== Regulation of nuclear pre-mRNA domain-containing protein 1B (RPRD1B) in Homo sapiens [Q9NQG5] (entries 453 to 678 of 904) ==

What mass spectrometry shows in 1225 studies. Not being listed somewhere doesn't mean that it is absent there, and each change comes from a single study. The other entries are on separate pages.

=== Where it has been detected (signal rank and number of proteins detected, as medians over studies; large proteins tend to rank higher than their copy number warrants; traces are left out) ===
HSB-2 cells [#1500 of 3300 (1 study)]
melanoma [#2200 of 7300 (3 studies, 920 to 2300)]
embryonic stem cells [#2200 of 7100 (6 studies, 1400 to 3900)]
THP-1 cells (Homo sapiens with Mycobacterium marinum) [#1400 of 3100 (1 study)]
urinary bladder [#1400 of 3100 (2 studies, 630 to 2200)]
placenta barrier model [#2200 of 7000 (1 study)]
EOL-1 cells [#2000 of 5900 (1 study)]
endometrium [#1600 of 4000 (1 study)]
SD-1 cells [#2000 of 5700 (1 study)]
A549 cells [#2000 of 6300 (26 studies, middle half 1800 to 2500)]
breast tumor [#1700 of 4100 (7 studies, 1100 to 1900)]
air-liquid interface bronchial epithelial cultures (Homo sapiens with Rhinovirus C) [#1100 of 1900 (1 study)]
BJ-5ta cells [#2100 of 6400 (1 study)]
luminal progenitor cells [#2000 of 5800 (1 study)]
pancreatic neuroendocrine neoplasm [#2200 of 7000 (1 study)]
dental pulp stem cells [#1700 of 4400 (1 study)]
BT40 cells [#1800 of 4600 (1 study)]
H1975 cells [#1400 of 3000 (1 study)]
HMEC-1 cells [#1500 of 3300 (1 study)]
KG-1 cells [#2000 of 6000 (1 study)]
A549 cells (Homo sapiens with Severe acute respiratory syndrome coronavirus 2) [#1700 of 4100 (4 studies, 1100 to 3300)]
cardiac organoids [#1900 of 5200 (2 studies, 1400 to 2400)]
MDA-MB-435 cells [#1200 of 2000 (1 study)]
MOLT-16 cells [#1500 of 3400 (1 study)]
internal thoracic artery endothelial cells [#1400 of 3000 (1 study)]
glomeruli [#1700 of 4000 (2 studies, 1200 to 2100)]
LM2 cells [#2300 of 7400 (1 study)]
OCI-Ly1 cells [#2400 of 7900 (1 study)]
MCF7-TR cells [#1500 of 3100 (1 study)]
paraganglioma [#1600 of 3500 (1 study)]
2102Ep cells [#1500 of 3200 (1 study)]
THP-1 cells (Homo sapiens with Semliki Forest virus) [#1900 of 4900 (1 study)]
LNCaP AI cells [#2200 of 6700 (1 study)]
intestinal organoid monolayers (Homo sapiens with microbial community) [#2100 of 6300 (1 study)]
SK-N-SH cells (Homo sapiens with Severe acute respiratory syndrome coronavirus 2) [#1800 of 4600 (1 study)]
endothelial colony forming cells [#2400 of 8300 (1 study)]
right atrial appendage [#1700 of 3900 (1 study)]
CHME3 cells [#1600 of 3800 (1 study)]
WM239A cells [#2300 of 7200 (1 study)]
brain microvascular endothelial cells [#1900 of 4900 (5 studies, 1700 to 2200)]
jejunal enterocytes [#2100 of 6200 (1 study)]
intestinal epithelial cell monolayers [#2000 of 5500 (1 study)]
retinal pigment epithelium [#2300 of 7100 (1 study)]
pancreatic stellate cells [#1800 of 4200 (1 study)]
esophagus [#2100 of 5800 (3 studies, 1500 to 2400)]
MEG-01 cells [#2300 of 7300 (2 studies, 2100 to 2500)]
OCI cells [#1400 of 2900 (1 study)]
Huh-7 Lunet cells [#1400 of 2700 (1 study)]
head and neck squamous cell carcinoma tumor [#2600 of 9200 (1 study)]
primary hepatocytes [#2000 of 5400 (2 studies, 1900 to 2100)]
enteroids [#2200 of 6300 (1 study)]
neutrophils [#1500 of 3000 (4 studies, 420 to 1800)]
UPMM3 cells [#1500 of 3200 (1 study)]
CaOV3 cells [#1900 of 5000 (1 study)]
placenta [#1200 of 2100 (2 studies, 1000 to 1500)]
cervical squamous cell carcinoma cells [#2200 of 6300 (1 study)]
Tig120 fibroblasts [#1600 of 3500 (1 study)]
H9 embryonic stem cells [#1900 of 4600 (1 study)]
HT-1080 cells [#2000 of 5000 (5 studies, 1300 to 2600)]
OCI-AML3 cells [#1800 of 4300 (3 studies, 1500 to 2000)]
SUIT-2 cells [#1300 of 2300 (2 studies, 1100 to 1600)]
OCI-AML5 cells [#2100 of 5900 (1 study)]
CuFi-5 cells [#1700 of 3700 (1 study)]
ML-2 cells [#2100 of 5800 (1 study)]
iPSC-derived astrocytes [#2300 of 6800 (4 studies, 2100 to 3300)]
low-density neutrophils [#1600 of 3200 (1 study)]
skin [#1700 of 3600 (8 studies, middle half 1300 to 1800)]
NCI-H1975 cells [#2500 of 7900 (1 study)]
colon mucosa [#1700 of 3700 (4 studies, 1500 to 2200)]
NCI-H23 cells [#2100 of 5400 (2 studies, 840 to 3300)]
BJ fibroblasts [#1400 of 2500 (1 study)]
SKM-1 cells [#2200 of 6000 (1 study)]
adrenal gland [#2200 of 6300 (3 studies, 1400 to 2700)]
CFPAC-1 cells [#1300 of 2200 (2 studies, 1200 to 1500)]
exocrine pancreas [#2200 of 5800 (2 studies, 1300 to 3000)]
blastocyst [#2200 of 5800 (1 study)]
RCC4 cells [#2300 of 6300 (1 study)]
cortical neurons [#1300 of 2200 (1 study)]
HLE-B3 cells [#1900 of 4600 (1 study)]
WM-266-4 cells [#1400 of 2500 (1 study)]
testis [#2200 of 5700 (1 study)]
iPSC-derived neurons [#2400 of 6800 (6 studies, 1300 to 3200)]
glomerulus [#1500 of 2900 (2 studies, 1200 to 1900)]
pancreatic islets [#2000 of 4700 (3 studies, 1200 to 3100)]
A549-hACE2 cells [#2400 of 6700 (1 study)]
nasal epithelium ALI culture [#1900 of 4300 (1 study)]
C1R cells [#1400 of 2200 (1 study)]
LM3 cells [#2100 of 5300 (1 study)]
A549-hACE2 cells (Homo sapiens with Severe acute respiratory syndrome coronavirus 2) [#2400 of 6700 (1 study)]
HBEC3-KT cells [#2000 of 4600 (1 study)]
NUGC cells [#1400 of 2200 (1 study)]
iPSC-derived retinal pigment epithelium [#2500 of 7600 (1 study)]
GSC456 glioblastoma stem cells [#2400 of 7000 (1 study)]
mitral valve [#1600 of 3000 (1 study)]
iPSC-derived microglia [#2400 of 6700 (2 studies, 2200 to 2600)]
SEM cells [#2600 of 8100 (1 study)]
carotid atherosclerotic plaque [#1900 of 4400 (1 study)]
UPMD2 cells [#1600 of 3200 (1 study)]
kidney tubulointerstitium [#2400 of 6800 (1 study)]
granulosa cells [#2000 of 4600 (3 studies, 1600 to 2000)]
HUVEC [#2500 of 7500 (4 studies, 1900 to 2800)]
thyroid gland [#1900 of 4100 (2 studies, 1800 to 1900)]
Caki-2 cells [#1700 of 3300 (1 study)]
MEL202 R625G-DEG cells [#2600 of 7900 (1 study)]
nasal epithelium ALI culture (Homo sapiens with Severe acute respiratory syndrome coronavirus 2) [#1900 of 4300 (1 study)]
gingival crevicular fluid (Homo sapiens with microbial community) [#1500 of 2500 (1 study)]
RPE1 cells [#1600 of 3000 (5 studies, 810 to 3100)]
dermal lymphatic endothelial cells [#2000 of 4600 (1 study)]
pancreatic tumor epithelium [#1700 of 3200 (1 study)]
A-498 cells [#2200 of 5300 (2 studies, 1800 to 2600)]
LS174T cells [#2000 of 4700 (2 studies, 1900 to 2200)]
dermal fibroblasts [#2300 of 5700 (8 studies, middle half 1800 to 3300)]
Caki-1 cells [#1600 of 2800 (2 studies, 1400 to 1700)]
craniopharyngioma [#1800 of 3600 (1 study)]
ACHN cells [#1700 of 3400 (1 study)]
cholangiocytes [#2600 of 7500 (1 study)]
synovial fibroblasts [#1900 of 4100 (2 studies, 1400 to 2400)]
92-1 cells [#1600 of 2900 (1 study)]
HepaRG cells [#1400 of 2300 (2 studies, 1300 to 1600)]
colon [#2000 of 4400 (7 studies, 920 to 2200)]
skeletal muscle myotubes [#1800 of 3600 (1 study)]
SF188 cells [#1600 of 2800 (1 study)]
ERα-CALUX cells [#2100 of 4700 (1 study)]
BT-474 cells [#2300 of 5800 (4 studies, 1300 to 3100)]
RPTEC/TERT1 cells [#1700 of 3300 (2 studies, 1700 to 1800)]
SK-OV-3 cells [#1800 of 3400 (6 studies, 610 to 2000)]
skin fibroblasts [#2000 of 4300 (8 studies, middle half 1800 to 2400)]
HCCLM3 cells [#2300 of 5800 (1 study)]
keratinocytes [#2000 of 4200 (5 studies, 1000 to 2900)]
A673 cells [#2300 of 5900 (2 studies, 2000 to 2600)]
SK-HEP-1 cells [#1800 of 3600 (1 study)]
myotubes [#1800 of 3500 (2 studies, 1200 to 2400)]
lung [#2100 of 4700 (7 studies, 1200 to 2500)]
pancreatic tumor [#2800 of 8200 (2 studies, 2600 to 2900)]
Ramos cells [#2100 of 4500 (5 studies, 1000 to 3300)]
LGG275 astrocytoma cells [#2200 of 5300 (1 study)]
pheochromocytoma cells [#1900 of 3600 (1 study)]
monocytes (Homo sapiens with Zika virus) [#1700 of 2800 (1 study)]
bronchial epithelial cells (Homo sapiens with Severe acute respiratory syndrome coronavirus 2) [#2300 of 5400 (1 study)]
hTERT RPE-1 cells [#2700 of 7800 (2 studies, 2000 to 3500)]
fibroblasts [#2400 of 6000 (4 studies, 2200 to 3200)]
TEX cells [#2600 of 6800 (1 study)]
HFF-1 cells [#2300 of 5400 (3 studies, 1900 to 2300)]
skull bone marrow [#2100 of 4300 (1 study)]
mature monocyte-derived dendritic cells (Homo sapiens with human herpesvirus 2) [#2000 of 3800 (1 study)]
HEL cells [#2300 of 5500 (1 study)]
glioblastoma tumor [#1800 of 3100 (1 study)]
blood neutrophils [#2000 of 4000 (7 studies, 1200 to 2700)]
HFF-1 cells (Homo sapiens with Human betaherpesvirus 5) [#2200 of 5100 (1 study)]
myoblasts [#1600 of 2700 (2 studies, 1200 to 2100)]
trigeminal ganglion [#1500 of 2300 (1 study)]
cerebellum [#1900 of 3600 (2 studies, 1900 to 2000)]
liver [#2200 of 4800 (17 studies, middle half 1500 to 2400)]
monocyte-derived mature dendritic cells [#2000 of 3900 (1 study)]
Ewing sarcoma cells [#2700 of 7300 (1 study)]
jejunal mucosa [#2600 of 6400 (1 study)]
NB1 cells [#2900 of 8300 (2 studies, 1900 to 4000)]
H1688 cells [#1500 of 2200 (1 study)]
brain [#2400 of 5700 (2 studies, 2200 to 2700)]
exocrine pancreas parenchyma [#1600 of 2500 (1 study)]
heart left ventricle [#2700 of 6800 (2 studies, 2400 to 2900)]
colorectal adenoma [#2300 of 5200 (2 studies, 2200 to 2500)]
jejunal enteroids [#2700 of 6700 (1 study)]
A549 cells (Homo sapiens with Influenza B virus) [#2400 of 5300 (1 study)]
HFFF-TERT fibroblasts (Homo sapiens with Human betaherpesvirus 5) [#2700 of 7000 (2 studies, 2600 to 2800)]
iPSC-derived cardiomyocyte differentiation culture [#2200 of 4400 (1 study)]
transplanted colon organoids [#2200 of 4700 (1 study)]
bronchial epithelial cells (Homo sapiens with Severe acute respiratory syndrome-related coronavirus) [#2400 of 5400 (1 study)]
limbal epithelial stem cells [#2100 of 4100 (1 study)]
MKN45 cells [#1600 of 2400 (1 study)]
alveolar type 2 epithelial cells [#1700 of 2600 (1 study)]
Purkinje cells [#1900 of 3400 (1 study)]
KGN cells [#2100 of 4100 (3 studies, 1700 to 2700)]
macrophages [#2000 of 3600 (2 studies)]
LS180 cells [#3500 of 11000 (1 study)]
kidney tubular epithelial cells [#3300 of 9200 (1 study)]
mature monocyte-derived dendritic cells [#2100 of 3800 (1 study)]
bronchial epithelial cells [#2300 of 4600 (2 studies, 2200 to 2400)]
olfactory mucosa [#2000 of 3300 (1 study)]
myoblasts (Homo sapiens with Zika virus) [#2000 of 3300 (1 study)]
epithelium overlying fibroblastic foci [#1700 of 2500 (1 study)]
KBM-7 cells [#3000 of 7500 (1 study)]
kidney cortex [#2400 of 4600 (2 studies, 2200 to 2600)]
astrocytes (Homo sapiens with Human immunodeficiency virus 1 with Severe acute respiratory syndrome coronavirus 2) [#2600 of 5600 (1 study)]
glioblastoma primary cells [#2000 of 3200 (1 study)]
induced hepatocytes [#2700 of 5900 (1 study)]
liver sinusoidal endothelial cells [#2900 of 6800 (1 study)]
colon organoids [#2000 of 3300 (3 studies, 1400 to 2200)]
white matter [#2900 of 6900 (1 study)]
valve interstitial cells [#3000 of 7600 (1 study)]
anterior lens capsule [#2600 of 5500 (1 study)]
prostate [#1800 of 2500 (3 studies, 1700 to 2200)]
bladder cancer cell lines [#2400 of 4900 (1 study)]
aortic endothelial cells [#2700 of 6100 (2 studies, 2200 to 3300)]
bone marrow stromal stem cells [#2100 of 3700 (1 study)]
left ventricle [#2800 of 6200 (3 studies, 2300 to 2800)]
hepatocytes [#2300 of 4300 (6 studies, 1900 to 3300)]
monocyte-derived mature dendritic cells (Homo sapiens with Human alphaherpesvirus 2) [#2200 of 3900 (1 study)]
astrocytes (Homo sapiens with Severe acute respiratory syndrome coronavirus 2) [#2700 of 5600 (1 study)]
ovarian clear cell carcinoma cells [#2800 of 6100 (1 study)]
K029A cells [#2900 of 6600 (1 study)]
cancer-associated fibroblasts [#3000 of 6700 (2 studies, 2600 to 3300)]
HFFF-TERT fibroblasts [#3000 of 6900 (2 studies, 2800 to 3200)]
soleus muscle [#2200 of 3600 (1 study)]
tumor [#2900 of 6200 (1 study)]
iris [#1900 of 2800 (1 study)]
cardiac fibroblasts [#2300 of 3900 (1 study)]
cardiac endothelial cells [#3400 of 8400 (1 study)]
ileum [#2200 of 3500 (1 study)]
foreskin fibroblasts [#2000 of 3000 (3 studies, 1400 to 3100)]
UPMM2 cells [#2000 of 3000 (1 study)]
stratum corneum [#2200 of 3500 (1 study)]
bone marrow mesenchymal stromal cells [#2600 of 4800 (2 studies, 2300 to 2800)]
circulating osteoprogenitor cells [#2000 of 2900 (1 study)]
HFFF-TERT fibroblasts (Homo sapiens with Vaccinia virus) [#3100 of 6900 (2 studies, 3000 to 3200)]
induced neurons [#3100 of 6700 (4 studies, 1500 to 4100)]
placental villi (Homo sapiens with Zika virus) [#2100 of 3200 (1 study)]
pancreatic stroma [#2700 of 5300 (1 study)]
brain endothelial cells [#3500 of 8500 (1 study)]
dentate gyrus [#2600 of 4900 (1 study)]
MUTZ-3 cells [#2400 of 4200 (1 study)]
metastatic pancreatic ductal adenocarcinoma tumor [#3200 of 7000 (1 study)]
right atrium [#2800 of 5200 (2 studies, 2700 to 2900)]
fibroblasts (Homo sapiens with Murine respirovirus) [#3300 of 7300 (1 study)]
lung endothelial cells [#3500 of 8500 (1 study)]
liver endothelial cells [#3500 of 8400 (1 study)]